## Plasmodium falciparum PF3D7_0528000 Proteasome maturation factor UMP1, putative [A0A5K1K941]

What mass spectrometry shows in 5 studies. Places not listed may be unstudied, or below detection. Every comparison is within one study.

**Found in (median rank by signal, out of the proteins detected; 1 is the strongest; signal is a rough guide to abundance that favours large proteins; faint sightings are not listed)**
  asexual blood stage (Plasmodium falciparum with Homo sapiens) — #1000 of 5900 (1 study)
  cultured cells (Plasmodium falciparum with Homo sapiens) — #1100 of 2500 (1 study)
  cultured cells — #1900 of 3800 (2 studies, 1700 to 2100)
  stage V gametocytes — #1500 of 2300 (1 study)